== CHLRE_13g565450v5 – Adenylosuccinate lyase in Chlamydomonas reinhardtii ==

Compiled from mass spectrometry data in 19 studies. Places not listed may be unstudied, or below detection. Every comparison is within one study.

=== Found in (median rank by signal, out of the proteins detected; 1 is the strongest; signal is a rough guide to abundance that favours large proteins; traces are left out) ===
- cultured cells [no. 590 of 2300 (15 studies, middle half 420 to 770)]

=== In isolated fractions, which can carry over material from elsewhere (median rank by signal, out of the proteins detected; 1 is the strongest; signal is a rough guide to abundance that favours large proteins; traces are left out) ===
- cultured cells, membranes [no. 230 of 1800 (1 study)]
- thylakoids, BN-PAGE gel region [no. 170 of 820 (1 study)]
- cultured cells, thylakoid membranes [no. 230 of 1300 (1 study)]

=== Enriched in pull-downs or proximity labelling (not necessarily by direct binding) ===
- HA-tagged uL5 pull-down (chloramphenicol) vs untagged control pull-down, in anti-HA pull-downs from Chlamydomonas reinhardtii cells: 11× (n=3)
- uL5c-HA pull-down vs untagged control, both at 25 °C, in anti-HA pull-downs of plastid ribosomes (uL5c-HA) from Chlamydomonas reinhardtii CC-1690 cells vs anti-HA pull-downs from Chlamydomonas reinhardtii CC-1690 cells without HA-tagged protein: 38× (n=3)